Oryctolagus cuniculus SEPTIN11 – Septin 11

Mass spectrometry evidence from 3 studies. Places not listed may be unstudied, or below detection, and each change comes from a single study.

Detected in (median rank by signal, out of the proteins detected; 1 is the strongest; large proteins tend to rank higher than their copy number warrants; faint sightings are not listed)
  heart left ventricle: no. 910 of 4300 (1 study)
  liver: no. 640 of 1100 (1 study)
  liver (Oryctolagus cuniculus with Rabbit haemorrhagic disease virus): no. 700 of 1200 (1 study)

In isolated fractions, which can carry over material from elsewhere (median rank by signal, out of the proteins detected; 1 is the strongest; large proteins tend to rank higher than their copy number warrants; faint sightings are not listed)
  brain, extracellular vesicles: no. 99 of 1600 (1 study)